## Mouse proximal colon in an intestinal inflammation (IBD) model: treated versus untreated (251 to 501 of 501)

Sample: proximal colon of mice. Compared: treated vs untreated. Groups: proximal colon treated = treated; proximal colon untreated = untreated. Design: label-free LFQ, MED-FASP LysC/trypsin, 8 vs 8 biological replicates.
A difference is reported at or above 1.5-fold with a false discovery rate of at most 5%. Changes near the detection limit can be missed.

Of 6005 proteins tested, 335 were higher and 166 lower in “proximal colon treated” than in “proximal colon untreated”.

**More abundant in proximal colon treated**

| gene | description | fold | same direction in |
| --- | --- | --- | --- |
| Mlkl | Mixed lineage kinase domain-like protein | 2.4× | 8/8 |
| Pld4 | 5'-3' exonuclease PLD4 | 2.3× | 8/8 |
| Apobec3 | DNA dC->dU-editing enzyme APOBEC-3 | 2.3× | 8/8 |
| Fermt3 | Fermitin family homolog 3 | 2.3× | 8/8 |
| S100a4 | Protein S100-A4 | 2.3× | 8/8 |
| Sparc | SPARC | 2.3× | 8/8 |
| Xdh | Xanthine dehydrogenase/oxidase | 2.3× | 8/8 |
| Pglyrp1 | Peptidoglycan recognition protein 1 | 2.3× | 8/8 |
| Dab2 | Disabled homolog 2 | 2.3× | 8/8 |
| Mbl2 | Mannose-binding protein C | 2.3× | 7/7 |
| Gatm | Glycine amidinotransferase, mitochondrial | 2.3× | 7/8 |
| Itih2 | Inter-alpha-trypsin inhibitor heavy chain H2 | 2.3× | 8/8 |
| Psat1 | Phosphoserine aminotransferase | 2.3× | 7/8 |
| Parp14 | Protein mono-ADP-ribosyltransferase PARP14 | 2.3× | 8/8 |
| Itgal | Integrin alpha-L | 2.2× | 8/8 |
| Cd180 | CD180 antigen | 2.2× | 8/8 |
| Ikbip | Inhibitor of nuclear factor kappa-B kinase-interacting protein | 2.2× | 7/7 |
| Apoh | Beta-2-glycoprotein 1 | 2.2× | 8/8 |
| F2 | Prothrombin | 2.2× | 7/8 |
| Hmgn3 | High mobility group nucleosome-binding domain-containing protein 3 | 2.2× | 6/6 |
| Ifi47 | GTP-binding protein | 2.2× | 8/8 |
| Cfi | Complement factor I | 2.2× | 8/8 |
| Plekho2 | Pleckstrin homology domain-containing family O member 2 | 2.2× | 8/8 |
| Gc | Vitamin D-binding protein | 2.2× | 8/8 |
| H2-DMa | H2-M alpha | 2.2× | 8/8 |
| Inpp5d | Phosphatidylinositol 3,4,5-trisphosphate 5-phosphatase 1 | 2.2× | 8/8 |
| S100a16 | Protein S100-A16 | 2.2× | 8/8 |
| Renbp | N-acylglucosamine 2-epimerase | 2.2× | 8/8 |
| Ctsc | Dipeptidyl peptidase 1 | 2.2× | 8/8 |
| Coro1a | Coronin-1A | 2.2× | 8/8 |
| Slfn5 | Schlafen family member 5 | 2.1× | 8/8 |
| Rbp1 | Retinol-binding protein 1 | 2.1× | 8/8 |
| Cyp4f3 | Cytochrome P450 4F3 | 2.1× | 7/7 |
| Cp | Ceruloplasmin | 2.1× | 8/8 |
| Rnaset2b/Rnaset2a | Ribonuclease T2-B | 2.1× | 8/8 |
| Hcls1 | Hematopoietic lineage cell-specific protein | 2.1× | 8/8 |
| Lmcd1 | LIM and cysteine-rich domains protein 1 | 2.1× | 8/8 |
| Gda | Guanine deaminase | 2.1× | 8/8 |
| Utp3 | Something about silencing protein 10 | 2.1× | 2/2 |
| Cd74 | H-2 class II histocompatibility antigen gamma chain | 2.1× | 7/8 |
| C1qb | Complement C1q subcomponent subunit B | 2.1× | 6/6 |
| Meis1/Meis2 | Homeobox protein Meis1 | 2.1× | 8/8 |
| Col1a1 | Collagen alpha-1(I) chain | 2.1× | 8/8 |
| Fads2 | Acyl-CoA 6-desaturase | 2.1× | 8/8 |
| Ripk3 | Receptor-interacting serine/threonine-protein kinase 3 | 2.1× | 8/8 |
| Plod3 | Multifunctional procollagen lysine hydroxylase and glycosyltransferase LH3 | 2× | 8/8 |
| Clec10a | C-type lectin domain family 10 member A | 2× | 8/8 |
| Stom | Stomatin | 2× | 8/8 |
| Tgfbr3 | Transforming growth factor beta receptor type 3 | 2× | 8/8 |
| Col18a1 | Collagen alpha-1(XVIII) chain | 2× | 8/8 |
| Lgals3bp | Galectin-3-binding protein | 2× | 8/8 |
| Fbln2 | Fibulin-2 | 2× | 8/8 |
| Ahsg | Alpha-2-HS-glycoprotein | 2× | 8/8 |
| F13a1 | Coagulation factor XIII A chain | 2× | 8/8 |
| Serpinf1 | Pigment epithelium-derived factor | 2× | 8/8 |
| Marcksl1 | MARCKS-related protein | 2× | 8/8 |
| Lpxn | Leupaxin | 2× | 8/8 |
| Itprip | Inositol 1,4,5-trisphosphate receptor-interacting protein | 2× | 7/7 |
| Duox2 | NAD(P)H oxidase (H2O2-forming) | 2× | 8/8 |
| Ighm | Immunoglobulin heavy constant mu | 2× | 8/8 |
| Aldh1l1 | Cytosolic 10-formyltetrahydrofolate dehydrogenase | 2× | 8/8 |
| Rab32 | Ras-related protein Rab-32 | 2× | 8/8 |
| Sod3 | Extracellular superoxide dismutase [Cu-Zn] | 2× | 8/8 |
| Mug1 | Murinoglobulin-1 | 1.9× | 8/8 |
| Gng2 | Guanine nucleotide-binding protein G(I)/G(S)/G(O) subunit gamma-2 | 1.9× | 8/8 |
| Cbr2 | Carbonyl reductase [NADPH] 2 | 1.9× | 8/8 |
| Psmb9 | Proteasome subunit beta type-9 | 1.9× | 8/8 |
| Vcan | Versican core protein | 1.9× | 8/8 |
| Pon1 | Serum paraoxonase/arylesterase 1 | 1.9× | 4/4 |
| Ctps1 | CTP synthase 1 | 1.9× | 8/8 |
| Dmbt1 | Scavenger receptor cysteine-rich domain-containing protein DMBT1 | 1.9× | 7/8 |
| Serpinh1 | Serpin H1 | 1.9× | 8/8 |
| Anxa1 | Annexin A1 | 1.9× | 8/8 |
| H2-D1 | H-2 class I histocompatibility antigen, D-B alpha chain | 1.9× | 8/8 |
| Ctsz | Cathepsin Z | 1.9× | 7/8 |
| Gmfg | Glia maturation factor gamma | 1.9× | 8/8 |
| Tf | Serotransferrin | 1.9× | 8/8 |
| P4ha1 | Prolyl 4-hydroxylase subunit alpha-1 | 1.9× | 8/8 |
| Bst2 | Bone marrow stromal antigen 2 | 1.9× | 7/8 |
| Ctsb | Cathepsin B | 1.9× | 8/8 |
| Sh3kbp1 | SH3 domain-containing kinase-binding protein 1 | 1.9× | 8/8 |
| Clca3b | Chloride channel accessory 3B | 1.9× | 8/8 |
| Gns | N-acetylglucosamine-6-sulfatase | 1.9× | 8/8 |
| Was | Actin nucleation-promoting factor WAS | 1.9× | 8/8 |
| Capg | Macrophage-capping protein | 1.9× | 8/8 |
| Fundc2 | FUN14 domain-containing protein 2 | 1.9× | 7/8 |
| Vav1 | Proto-oncogene vav | 1.9× | 8/8 |
| Rap2b | Ras-related protein Rap-2b | 1.9× | 2/2 |
| Cyth4 | Cytohesin-4 | 1.9× | 6/6 |
| Siglec1 | Sialoadhesin | 1.9× | 8/8 |
| Arhgap4 | Rho GTPase activating protein 4 | 1.9× | 6/7 |
| Ces1c | Carboxylesterase 1C | 1.8× | 8/8 |
| Parp9 | Protein mono-ADP-ribosyltransferase PARP9 | 1.8× | 8/8 |
| Ppic | Peptidyl-prolyl cis-trans isomerase C | 1.8× | 8/8 |
| Ptpn6 | Tyrosine-protein phosphatase non-receptor type 6 | 1.8× | 8/8 |
| Ifi211 | Interferon-activable protein 211 | 1.8× | 8/8 |
| Fcgbp | Mucin-2 | 1.8× | 7/8 |
| Kcnab2 | Voltage-gated potassium channel subunit beta-2 | 1.8× | 8/8 |
| Inhca | Inhibitor of carbonic anhydrase | 1.8× | 8/8 |
| Gpx3 | Glutathione peroxidase 3 | 1.8× | 7/8 |
| Qki | KH domain-containing RNA-binding protein QKI | 1.8× | 8/8 |
| Inf2 | Inverted formin-2 | 1.8× | 8/8 |
| Serpina1d | Alpha-1-antitrypsin 1-4 | 1.8× | 8/8 |
| Cdk1 | Cyclin-dependent kinase 1 | 1.8× | 6/7 |
| Clca4b | Chloride channel accessory 4B | 1.8× | 8/8 |
| Msn | Moesin | 1.8× | 8/8 |
| Hsd11b1 | 11-beta-hydroxysteroid dehydrogenase 1 | 1.8× | 8/8 |
| Ptpn1 | Tyrosine-protein phosphatase non-receptor type 1 | 1.8× | 8/8 |
| Des | Desmin | 1.8× | 8/8 |
| Mtr | Methionine synthase | 1.8× | 7/7 |
| Ifit1 | Antiviral innate immune response effector IFIT1 | 1.8× | 8/8 |
| Trex1 | Three-prime repair exonuclease 1 | 1.8× | 7/7 |
| Rab11fip5 | Rab11 family-interacting protein 5 | 1.7× | 6/6 |
| S100a11 | Protein S100-A11 | 1.7× | 8/8 |
| Pygl | Glycogen phosphorylase, liver form | 1.7× | 8/8 |
| Tapbp | Tapasin | 1.7× | 8/8 |
| Nxn | Nucleoredoxin | 1.7× | 8/8 |
| Acp5 | Tartrate-resistant acid phosphatase type 5 | 1.7× | 8/8 |
| Fgl2 | Fibroleukin | 1.7× | 4/4 |
| Fabp5 | Fatty acid-binding protein 5 | 1.7× | 8/8 |
| Samhd1 | Deoxynucleoside triphosphate triphosphohydrolase SAMHD1 | 1.7× | 8/8 |
| Ctss | Cathepsin S | 1.7× | 7/8 |
| Slc39a4 | Zinc transporter ZIP4 | 1.7× | 8/8 |
| Lgals1 | Galectin-1 | 1.7× | 8/8 |
| Rbms1/Rbms3 | RNA-binding motif, single-stranded-interacting protein 1 | 1.7× | 8/8 |
| H2-Aa | H-2 class II histocompatibility antigen, A-B alpha chain | 1.7× | 8/8 |
| Wdfy4 | WD repeat- and FYVE domain-containing protein 4 | 1.7× | 8/8 |
| Ifit3 | Interferon-induced protein with tetratricopeptide repeats 3 | 1.7× | 8/8 |
| P3h3 | Prolyl 3-hydroxylase 3 | 1.7× | 8/8 |
| Rhoc | Rho-related GTP-binding protein RhoC | 1.7× | 8/8 |
| Plcg2 | 1-phosphatidylinositol 4,5-bisphosphate phosphodiesterase gamma-2 | 1.7× | 8/8 |
| Twf2 | Twinfilin-2 | 1.7× | 8/8 |
| Rasa3 | Ras GTPase-activating protein 3 | 1.7× | 8/8 |
| Aoc1l3 | Amine oxidase | 1.7× | 5/5 |
| Lgmn | Legumain | 1.7× | 7/8 |
| Rpl22 | Large ribosomal subunit protein eL22 | 1.7× | 8/8 |
| H2-DMb1 | Class II histocompatibility antigen, M beta 1 chain | 1.7× | 7/7 |
| Fscn1 | Fascin | 1.7× | 8/8 |
| Psap | Prosaposin | 1.7× | 8/8 |
| Rcn1 | Reticulocalbin-1 | 1.7× | 8/8 |
| Itgax | Integrin alpha-X | 1.7× | 8/8 |
| Gnpda1 | Glucosamine-6-phosphate deaminase 1 | 1.7× | 8/8 |
| Uap1l1 | UDP-N-acetylhexosamine pyrophosphorylase-like protein 1 | 1.7× | 8/8 |
| Enah | Protein enabled homolog | 1.6× | 8/8 |
| Map7d1 | MAP7 domain-containing protein 1 | 1.6× | 7/8 |
| Sp100 | Nuclear autoantigen Sp-100 | 1.6× | 8/8 |
| Cdk4 | Cyclin-dependent kinase 4 | 1.6× | 6/6 |
| Parp3 | Protein mono-ADP-ribosyltransferase PARP3 | 1.6× | 8/8 |
| Dtx3l | E3 ubiquitin-protein ligase DTX3L | 1.6× | 8/8 |
| Rdh9 | Cis-retinol/androgen dehydrogenase type 3 | 1.6× | 7/7 |
| Fhl3 | Four and a half LIM domains protein 3 | 1.6× | 8/8 |
| Flnc | Filamin-C | 1.6× | 8/8 |
| S100a10 | Protein S100-A10 | 1.6× | 8/8 |
| Cald1 | Caldesmon 1 | 1.6× | 8/8 |
| Mlxipl | Carbohydrate-responsive element-binding protein | 1.6× | 5/6 |
| Hip1 | Huntingtin-interacting protein 1 | 1.6× | 8/8 |
| Bod1l | Biorientation of chromosomes in cell division protein 1-like 1 | 1.6× | 5/5 |
| Ctsh | Pro-cathepsin H | 1.6× | 8/8 |
| Plod1 | Procollagen-lysine,2-oxoglutarate 5-dioxygenase 1 | 1.6× | 8/8 |
| Lrrfip1 | Leucine-rich repeat flightless-interacting protein 1 | 1.6× | 8/8 |
| Cand2 | Cullin-associated NEDD8-dissociated protein 2 | 1.6× | 6/6 |
| Serpinb9 | Leukocyte elastase inhibitor | 1.6× | 8/8 |
| Tubb6 | Tubulin beta-6 chain | 1.6× | 8/8 |
| Cyrib | CYFIP-related Rac1 interactor B | 1.6× | 8/8 |
| Psmb10 | Proteasome subunit beta type-10 | 1.6× | 8/8 |
| Islr | Immunoglobulin superfamily containing leucine-rich repeat protein | 1.6× | 7/8 |
| Arhgap30 | Rho GTPase-activating protein 30 | 1.6× | 8/8 |
| Aldh3b1 | Aldehyde dehydrogenase family 3 member B1 | 1.6× | 7/7 |
| H2-K1 | H-2 class I histocompatibility antigen, K-B alpha chain | 1.6× | 8/8 |
| Clec2h | C-type lectin domain family 2 member H | 1.6× | 7/8 |
| Nras | GTPase NRas | 1.6× | 4/4 |
| Serpina1a/Serpina1c | Alpha-1-antitrypsin 1-1 | 1.6× | 8/8 |
| Gpc4 | Glypican-4 | 1.6× | 8/8 |
| Rcn3 | Reticulocalbin-3 | 1.6× | 8/8 |
| Taf4 | TATA-box binding protein associated factor 4 | 1.6× | 8/8 |
| Cnrip1 | CB1 cannabinoid receptor-interacting protein 1 | 1.6× | 7/7 |
| Rftn1 | Raftlin | 1.6× | 8/8 |
| Serpina1b | Alpha-1-antitrypsin 1-2 | 1.6× | 7/8 |
| Rcsd1 | CapZ-interacting protein | 1.6× | 6/6 |
| Lamc2 | Laminin subunit gamma-2 | 1.6× | 8/8 |
| Lamp2 | Lysosome-associated membrane glycoprotein 2 | 1.6× | 8/8 |
| Cdh11 | Cadherin-11 | 1.6× | 3/3 |
| Cd38 | ADP-ribosyl cyclase/cyclic ADP-ribose hydrolase 1 | 1.6× | 8/8 |
| Ggt5 | Glutathione hydrolase 5 proenzyme | 1.5× | 8/8 |
| Apoa4 | Apolipoprotein A-IV | 1.5× | 7/8 |
| Marcks | Myristoylated alanine-rich C-kinase substrate | 1.5× | 8/8 |
| Rhog | Rho-related GTP-binding protein RhoG | 1.5× | 8/8 |
| Agt | Angiotensinogen | 1.5× | 8/8 |
| Pmvk | Phosphomevalonate kinase | 1.5× | 7/8 |
| Tcirg1 | V-type proton ATPase subunit a | 1.5× | 8/8 |
| Mgam | Sucrase-isomaltase, intestinal | 1.5× | 8/8 |
| Hk2 | Hexokinase-2 | 1.5× | 8/8 |
| Nol3 | Nucleolar protein 3 | 1.5× | 8/8 |
| Anxa3 | Annexin A3 | 1.5× | 8/8 |
| Uba7 | Ubiquitin-like modifier-activating enzyme 7 | 1.5× | 8/8 |
| Man2b2 | Epididymis-specific alpha-mannosidase | 1.5× | 8/8 |
| Icam1 | Intercellular adhesion molecule 1 | 1.5× | 8/8 |
| Iqsec1 | IQ motif and SEC7 domain-containing protein 1 | 1.5× | 7/8 |
| Tinagl1 | Tubulointerstitial nephritis antigen-like | 1.5× | 7/8 |
| Ipo11 | Importin-11 | 1.5× | 8/8 |
| Nap1l1 | Nucleosome assembly protein 1-like 1 | 1.5× | 8/8 |
| Egfr | Epidermal growth factor receptor | 1.5× | 8/8 |
| Ifi35 | Interferon-induced 35 kDa protein homolog | 1.5× | 8/8 |
| Emilin1 | EMILIN-1 | 1.5× | 8/8 |
| Hook3 | Protein Hook homolog 3 | 1.5× | 7/7 |

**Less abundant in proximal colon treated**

| symbol | protein | fold | same direction in |
| --- | --- | --- | --- |
| Prcc | Papillary Renal Cell carcinoma (Translocation-associated) | 1.6× | 2/2 |
| Hsd17b2 | Estradiol 17-beta-dehydrogenase 2 | 1.6× | 8/8 |
| Pnkd | Probable thioesterase PNKD | 1.6× | 7/7 |
| Iba57 | Iron-sulfur cluster assembly factor IBA57, mitochondrial | 1.6× | 8/8 |
| Fbxo21 | F-box only protein 21 | 1.6× | 8/8 |
| Ank3 | Ankyrin-3 | 1.6× | 8/8 |
| Cth | Cystathionine gamma-lyase | 1.6× | 8/8 |
| Mpst | 3-mercaptopyruvate sulfurtransferase | 1.5× | 8/8 |
| Mgat3 | Beta-1,4-mannosyl-glycoprotein 4-beta-N-acetylglucosaminyltransferase | 1.5× | 8/8 |
| Slc27a4 | Long-chain fatty acid transport protein 4 | 1.5× | 8/8 |
| Glod5 | Glyoxalase domain-containing protein 5 | 1.5× | 8/8 |
| Arfip2 | Arfaptin-2 | 1.5× | 8/8 |
| Trim32 | E3 ubiquitin-protein ligase TRIM32 | 1.5× | 7/8 |
| Ephx2 | Bifunctional epoxide hydrolase 2 | 1.5× | 8/8 |
| Itpr2 | Inositol 1,4,5-trisphosphate-gated calcium channel ITPR2 | 1.5× | 8/8 |
| Cnbp | CCHC-type zinc finger nucleic acid binding protein | 1.5× | 7/8 |
| Fam162a | Protein FAM162A | 1.5× | 8/8 |
| Slc25a35 | Solute carrier family 25 member 35 | 1.5× | 8/8 |
| Dym | Dymeclin | 1.5× | 8/8 |
| Sra1 | Steroid receptor RNA activator 1 | 1.5× | 6/7 |
| Selenom | Selenoprotein M | 1.5× | 7/8 |
| Golt1b | Vesicle transport protein GOT1B | 1.5× | 8/8 |
| Slc4a4 | Electrogenic sodium bicarbonate cotransporter 1 | 1.5× | 7/8 |
| Prr15l | Proline-rich protein 15-like protein | 1.5× | 8/8 |
| Thap4 | Peroxynitrite isomerase THAP4 | 1.5× | 8/8 |
| Cdk6 | Cyclin-dependent kinase 6 | 1.5× | 8/8 |
| Ugt2b34 | UDP-glucuronosyltransferase | 1.5× | 8/8 |
| Dhrs11 | Dehydrogenase/reductase SDR family member 11 | 1.5× | 8/8 |
| Fut4 | Alpha-(1,3)-fucosyltransferase 4 | 1.5× | 7/8 |
| Prkag2 | 5'-AMP-activated protein kinase subunit gamma-2 | 1.5× | 7/8 |
| Ugt1a7 | UDP-glucuronosyltransferase 1A7 | 1.5× | 8/8 |
| Slc35a1 | CMP-sialic acid transporter | 1.5× | 8/8 |
| Nr2f6 | Nuclear receptor subfamily 2 group F member 6 | 1.5× | 8/8 |
| Kbtbd11 | Kelch repeat and BTB domain-containing protein 11 | 1.5× | 8/8 |
| Siae | Sialate O-acetylesterase | 1.5× | 8/8 |
| Mgst3 | Glutathione S-transferase 3, mitochondrial | 1.5× | 8/8 |
| Rc3h1 | Roquin-1 | 1.5× | 5/5 |
| Abcc3 | ATP-binding cassette sub-family C member 3 | 1.5× | 8/8 |
| Slc17a9 | Voltage-gated purine nucleotide uniporter SLC17A9 | 1.5× | 7/7 |
| Gpd1 | Glycerol-3-phosphate dehydrogenase [NAD(+)], cytoplasmic | 1.5× | 8/8 |
| Cyb5b | Cytochrome b5 type B | 1.5× | 8/8 |
| Tfam | Transcription factor A, mitochondrial | 1.5× | 8/8 |
| Acsf2 | Medium-chain acyl-CoA ligase ACSF2, mitochondrial | 1.5× | 8/8 |
| B4galnt2 | Beta-1,4 N-acetylgalactosaminyltransferase 2 | 1.5× | 8/8 |
| Higd2a | HIG1 domain family member 2A | 1.5× | 4/4 |
| Kctd14 | Potassium channel tetramerisation domain containing 14 | 1.5× | 7/7 |